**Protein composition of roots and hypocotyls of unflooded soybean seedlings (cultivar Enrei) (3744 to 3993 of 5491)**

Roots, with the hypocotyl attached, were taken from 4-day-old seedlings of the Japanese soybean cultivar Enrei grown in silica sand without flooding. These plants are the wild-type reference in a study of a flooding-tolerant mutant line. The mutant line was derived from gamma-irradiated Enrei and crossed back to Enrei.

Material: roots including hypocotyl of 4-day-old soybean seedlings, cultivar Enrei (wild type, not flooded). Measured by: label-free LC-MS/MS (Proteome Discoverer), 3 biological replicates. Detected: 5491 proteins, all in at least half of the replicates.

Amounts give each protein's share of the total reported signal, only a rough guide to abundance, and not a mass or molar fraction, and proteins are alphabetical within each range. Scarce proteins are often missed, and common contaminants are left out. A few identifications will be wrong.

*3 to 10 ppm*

| Id | Description |
| --- | --- |
| 4CL | 4-coumarate:CoA ligase |
| Ahas1 | Acetolactate synthase |
| Ahas4 | Acetolactate synthase |
| ALDH2C1 | Aldedh domain-containing protein |
| C6K8D1 | Seed biotinylated protein 68 kDa isoform |
| C6SVX0 | SHSP domain-containing protein |
| C6SX09 | V-type proton ATPase subunit E |
| C6SXA4 | Trafficking protein particle complex subunit |
| C6SZA8 | GLTP domain-containing protein |
| C6SZT7 | Uncharacterized protein |
| C6T1E1 | t-SNARE coiled-coil homology domain-containing protein |
| C6T1F3 | F1F0-ATPase inhibitor protein |
| C6T2F0 | CAP-Gly domain-containing protein |
| C6T3D7 | G protein gamma domain-containing protein |
| C6T447 | Ras-related protein Rab11A |
| C6T5E7 | Ras-related protein Rab11A |
| C6T5F7 | Aminoacyl-tRNA hydrolase |
| C6T5H1 | SGNH_hydro domain-containing protein |
| C6T7G2 | Glycosyltransferase |
| C6T8I2 | Aminotran_1_2 domain-containing protein |
| C6TAK2 | Probable cytosolic iron-sulfur protein assembly protein CIAO1 homolog |
| C6TBW8 | 4-hydroxy-tetrahydrodipicolinate reductase |
| C6TCG3 | PLAT domain-containing protein |
| C6TDL2 | PSMD12/CSN4-like N-terminal domain-containing protein |
| C6TEZ9 | LisH domain-containing protein |
| C6TGH8 | PDZ domain-containing protein |
| C6TH72 | Fe2OG dioxygenase domain-containing protein |
| C6THA6 | Quinolinate phosphoribosyltransferase [decarboxylating] |
| C6THL0 | acidPPc domain-containing protein |
| C6TI02 | Serine/threonine-protein phosphatase |
| C6TIT5 | PAP_fibrillin domain-containing protein |
| C6TIV2 | Isoliquiritigenin 2'-O-methyltransferase |
| C6TK51 | Photosystem II 22 kDa protein, chloroplastic |
| C6TK94 | Uncharacterized protein |
| C6TKD0 | Fe2OG dioxygenase domain-containing protein |
| C6TMZ4 | Fe2OG dioxygenase domain-containing protein |
| C6TNZ5 | Aspergillus nuclease S(1) |
| CAD1 | PKS_ER domain-containing protein |
| CDPK | Calcium dependent protein kinase |
| CYP94D24 | Cytochrome P450 |
| EXP1 | Expansin |
| FAD8 | Chloroplast fatty acid desaturase 8 |
| GLYMA_01G106600 | Peptidylprolyl isomerase |
| GLYMA_02G016400 | Endoglucanase |
| GLYMA_02G124500 | HATPase_c domain-containing protein |
| GLYMA_02G234500 | Tyrosine--tRNA ligase |
| GLYMA_03G056500 | SelT-like protein |
| GLYMA_03G181600 | Phenylalanine ammonia-lyase |
| GLYMA_04G054400 | SHSP domain-containing protein |
| GLYMA_04G108100 | Peptidylprolyl isomerase |
| GLYMA_04G256400 | MICOS complex subunit MIC10 |
| GLYMA_05G003500 | BIG2 domain-containing protein |
| GLYMA_05G243800 | WD_REPEATS_REGION domain-containing protein |
| GLYMA_06G018800 | WD_REPEATS_REGION domain-containing protein |
| GLYMA_06G019900 | MaoC-like domain-containing protein |
| GLYMA_07G244600 | Gamma-glutamylcyclotransferase AIG2-like domain-containing protein |
| GLYMA_08G081900 | Methyltransferase type 11 domain-containing protein |
| GLYMA_08G217000 | Mitochondrial glycoprotein |
| GLYMA_10G145400 | Golgi apparatus membrane protein TVP23 |
| GLYMA_10G292200 | Chalcone-flavonone isomerase family protein |
| GLYMA_10G292900 | CN hydrolase domain-containing protein |
| GLYMA_11G119500 | MFS domain-containing protein |
| GLYMA_11G163000 | Small ribosomal subunit protein mS29 |
| GLYMA_12G020800 | 30S ribosomal protein S9 |
| GLYMA_12G038200 | Squalene synthase |
| GLYMA_14G055200 | Ataxin-2 C-terminal domain-containing protein |
| GLYMA_14G103800 | ER membrane protein complex subunit 4 |
| GLYMA_14G182100 | NADPH--cytochrome P450 reductase |
| GLYMA_17G083700 | Phenylalanyl-tRNA synthetase beta subunit |
| GLYMA_17G136100 | ATP-dependent Clp protease proteolytic subunit |
| GLYMA_17G222800 | 3-hydroxyisobutyryl-CoA hydrolase |
| GLYMA_18G057900 | Epimerase domain-containing protein |
| GLYMA_19G055500 | Hydroxyproline O-arabinosyltransferase-like domain-containing protein |
| ICHG | Isoflavone conjugate hydrolyzing beta glucosidase |
| LOC100305709 | DUF952 domain-containing protein |
| LOC100306656 | Bet_v_1 domain-containing protein |
| LOC100499649 | Calcineurin-like phosphoesterase |
| LOC100499955 | Transcription factor Pur-alpha 1 |
| LOC100500022 | Ribosomal_L6e_N domain-containing protein |
| LOC100500094 | Ribosomal_S17_N domain-containing protein |
| LOC100500630 | Pyrrolidone-carboxylate peptidase |
| LOC100527204 | WD_REPEATS_REGION domain-containing protein |
| LOC100527297 | Glutathione peroxidase |
| LOC100775252 | TPR_REGION domain-containing protein |
| LOC100775394 | Malic enzyme |
| LOC100776222 | Uncharacterized protein |
| LOC100776362 | RRM domain-containing protein |
| LOC100777597 | Uncharacterized protein |
| LOC100777904 | Uridine kinase |
| LOC100777952 | Protein FATTY ACID EXPORT 1, chloroplastic |
| LOC100778145 | Glycerophosphodiester phosphodiesterase |
| LOC100778981 | Pectate lyase superfamily protein domain-containing protein |
| LOC100779074 | 4-(cytidine-5'-diphospho)-2-C-methyl-D-erythritol kinase |
| LOC100779276 | AP-4 complex subunit epsilon |
| LOC100779280 | Uncharacterized protein |
| LOC100779517 | CCR4-NOT transcription complex subunit 11 |
| LOC100780215 | Peptidase_S9 domain-containing protein |
| LOC100780467 | Exostosin domain-containing protein |
| LOC100780585 | PKS_ER domain-containing protein |
| LOC100780790 | AICAR transformylase |
| LOC100781314 | Tr-type G domain-containing protein |
| LOC100781929 | Uncharacterized protein |
| LOC100782387 | Pentacotripeptide-repeat region of PRORP domain-containing protein |
| LOC100782407 | F1F0-ATPase inhibitor protein |
| LOC100782498 | GBF-interacting protein 1 N-terminal domain-containing protein |
| LOC100782928 | Reticulon-like protein |
| LOC100783044 | GLUE N-terminal domain-containing protein |
| LOC100783075 | Procollagen-proline 4-dioxygenase |
| LOC100783161 | Uncharacterized protein |
| LOC100783612 | 4-hydroxy-4-methyl-2-oxoglutarate aldolase |
| LOC100783760 | Protein RETICULATA-RELATED 1, chloroplastic |
| LOC100784001 | Short-chain dehydrogenase TIC 32, chloroplastic |
| LOC100784558 | Protein kinase domain-containing protein |
| LOC100784587 | Pentacotripeptide-repeat region of PRORP domain-containing protein |
| LOC100784622 | Peptide-methionine (R)-S-oxide reductase |
| LOC100785270 | Pectin acetylesterase |
| LOC100785271 | 4-alpha-glucanotransferase |
| LOC100785543 | CPSF_A domain-containing protein |
| LOC100785694 | RNA helicase |
| LOC100785965 | CCR4-NOT transcription complex subunit 3 |
| LOC100786112 | Uncharacterized protein |
| LOC100786464 | Delta(3)-Delta(2)-enoyl-CoA isomerase |
| LOC100786801 | Glycosyltransferase STELLO1 |
| LOC100787265 | Actin |
| LOC100787896 | HP domain-containing protein |
| LOC100788490 | PLAC8 family protein |
| LOC100788673 | Clathrin light chain |
| LOC100788688 | Fibrillarin |
| LOC100788807 | Cation_ATPase_N domain-containing protein |
| LOC100789254 | Mannan endo-1,4-beta-mannosidase |
| LOC100789721 | RRM domain-containing protein |
| LOC100790567 | Hcy-binding domain-containing protein |
| LOC100790764 | Assimilatory sulfite reductase (ferredoxin) |
| LOC100790864 | Nudix hydrolase domain-containing protein |
| LOC100791126 | AB hydrolase-1 domain-containing protein |
| LOC100791669 | SNARE-interacting protein KEULE |
| LOC100792107 | PABS domain-containing protein |
| LOC100792809 | Small nuclear ribonucleoprotein Sm D1 |
| LOC100792880 | EF-hand domain-containing protein |
| LOC100792884 | Protein kinase domain-containing protein |
| LOC100792992 | Tubulin-specific chaperone D |
| LOC100793680 | Tobamovirus multiplication protein 2A |
| LOC100794038 | t-SNARE coiled-coil homology domain-containing protein |
| LOC100794091 | ACB domain-containing protein |
| LOC100794137 | PlsC domain-containing protein |
| LOC100794295 | (1->3)-beta-glucan endohydrolase |
| LOC100794314 | Uncharacterized protein |
| LOC100794358 | Short-chain dehydrogenase TIC 32, chloroplastic |
| LOC100794663 | Pyr_redox_2 domain-containing protein |
| LOC100794944 | Chlorophyll a-b binding protein, chloroplastic |
| LOC100795069 | Abhydrolase_3 domain-containing protein |
| LOC100795264 | Hexosyltransferase |
| LOC100795295 | ATP-dependent Clp protease proteolytic subunit |
| LOC100795320 | Thiamine pyrophosphokinase |
| LOC100795399 | Epimerase domain-containing protein |
| LOC100795617 | Transmembrane protein 214-A |
| LOC100796183 | Histone H2A |
| LOC100797295 | Carboxypeptidase |
| LOC100797476 | K Homology domain-containing protein |
| LOC100797543 | Subtilisin-like protease |
| LOC100798193 | Cellulose synthase |
| LOC100798308 | Serine/threonine protein phosphatase 2A regulatory subunit |
| LOC100798884 | Uncharacterized protein |
| LOC100799182 | TRAF-type domain-containing protein |
| LOC100799217 | Uncharacterized protein |
| LOC100799449 | Serine/threonine-protein phosphatase 2A 55 kDa regulatory subunit B |
| LOC100799725 | TPR_REGION domain-containing protein |
| LOC100799924 | Nardilysin-like |
| LOC100800145 | Apoptosis inhibitor 5 |
| LOC100800560 | Gnk2-homologous domain-containing protein |
| LOC100800640 | NADPH--cytochrome P450 reductase |
| LOC100800956 | FAS1 domain-containing protein |
| LOC100800965 | CBM20 domain-containing protein |
| LOC100801168 | Cyclase |
| LOC100801352 | Cell division cycle 5-like protein |
| LOC100801676 | 3-hydroxyisobutyryl-CoA hydrolase |
| LOC100801729 | starch synthase |
| LOC100801925 | Sacchrp_dh_NADP domain-containing protein |
| LOC100802075 | NTF2 domain-containing protein |
| LOC100802258 | Tryptophan synthase |
| LOC100802805 | Eukaryotic translation initiation factor 3 subunit D |
| LOC100803099 | La protein 1 |
| LOC100803157 | PX domain-containing protein |
| LOC100803720 | PCI domain-containing protein |
| LOC100803908 | GBF-interacting protein 1 N-terminal domain-containing protein |
| LOC100803973 | CP12 domain-containing protein |
| LOC100804019 | Armadillo-like repeats domain-containing protein |
| LOC100804055 | Endoglucanase |
| LOC100804187 | Nodulin-related protein 1 |
| LOC100804547 | Thaumatin-like protein |
| LOC100804873 | Bac_surface_Ag domain-containing protein |
| LOC100804885 | Cleft lip and palate transmembrane protein |
| LOC100805596 | Uncharacterized protein |
| LOC100805760 | PB1 domain-containing protein |
| LOC100806136 | Cleavage and polyadenylation specificity factor subunit 3-I |
| LOC100806525 | caffeate O-methyltransferase |
| LOC100806545 | Malic enzyme |
| LOC100806953 | Ribosomal RNA-processing protein 42 |
| LOC100807012 | Heparanase-like protein 1 |
| LOC100807069 | Serine/threonine-protein phosphatase |
| LOC100807657 | HABP4_PAI-RBP1 domain-containing protein |
| LOC100807894 | PP2A regulatory subunit TAP46 |
| LOC100808144 | Uncharacterized protein |
| LOC100808386 | TPR_REGION domain-containing protein |
| LOC100808514 | Isopentenyl-diphosphate delta-isomerase |
| LOC100808667 | Sep15_SelM domain-containing protein |
| LOC100809241 | Aminomethyltransferase |
| LOC100809629 | U2A'/phosphoprotein 32 family A C-terminal domain-containing protein |
| LOC100810539 | Folylpolyglutamate synthase |
| LOC100810746 | SH3 domain-containing protein |
| LOC100810976 | CBS domain-containing protein |
| LOC100812215 | CCR4-NOT transcription complex subunit 10 |
| LOC100812554 | MAR-binding filament-like protein 1-1 |
| LOC100812667 | Sep15_SelM domain-containing protein |
| LOC100813040 | TPR_REGION domain-containing protein |
| LOC100813175 | FAD-binding PCMH-type domain-containing protein |
| LOC100813324 | Malonate--CoA ligase |
| LOC100813792 | Serine/threonine-protein phosphatase |
| LOC100813881 | Ubiquitin receptor RAD23 |
| LOC100813959 | GPI transamidase component PIG-T |
| LOC100814321 | TatD related DNase |
| LOC100815261 | GBF-interacting protein 1 N-terminal domain-containing protein |
| LOC100815980 | AAA domain-containing protein |
| LOC100816228 | Phosphoglucomutase (alpha-D-glucose-1,6-bisphosphate-dependent) |
| LOC100816245 | SAP domain-containing protein |
| LOC100816982 | Polyribonucleotide nucleotidyltransferase |
| LOC100817378 | Uncharacterized protein |
| LOC100818460 | Lipase_GDSL domain-containing protein |
| LOC100818822 | Glyco_transf_20 domain-containing protein |
| LOC100818861 | NAD(P)-bd_dom domain-containing protein |
| LOC100818900 | C2 domain-containing protein |
| LOC100819368 | Transmembrane 9 superfamily member |
| LOC100819651 | Probable Ufm1-specific protease |
| LOC100819690 | Uncharacterized protein |
| LOC100819808 | Elongation factor Ts, mitochondrial |
| LOC100819913 | Mg-por_mtran_C domain-containing protein |
| LOC100820194 | Uncharacterized protein |
| LOC100820353 | AAA domain-containing protein |
| LOC102659420 | 7-dehydrocholesterol reductase |
| LOC102662136 | Dentin sialophosphoprotein-like |
| LOC102665546 | galactinol--sucrose galactosyltransferase |
| LOC102669541 | Arf-GAP domain-containing protein |
| PDH | Proline dehydrogenase |
| PGM | Phosphoglycerate mutase-like protein |
| PTS1 | Pterocarpan synthase 1 |
| RAR1-1 | RAR1 protein |
| SEO-F1 | Sieve element occlusion by forisomes 1 |
| SGST12 | Glutathione S-transferase |
| SLE2 | Protein SLE2 |
| TIC214 | Protein TIC 214 |